Xenopus laevis stip1 (Stress-induced-phosphoprotein 1) [Q7ZWU1]

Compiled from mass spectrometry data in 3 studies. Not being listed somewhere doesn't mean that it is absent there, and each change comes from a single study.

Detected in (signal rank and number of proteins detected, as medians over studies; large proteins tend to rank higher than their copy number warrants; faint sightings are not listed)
animal cap blastomeres [#280 of 740 (1 study)]
oocytes [#730 of 5100 (1 study)]

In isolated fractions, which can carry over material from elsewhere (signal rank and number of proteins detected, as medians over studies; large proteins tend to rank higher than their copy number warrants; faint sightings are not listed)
D11 blastomere, aspirated subcellular portion [#220 of 1200 (1 study)]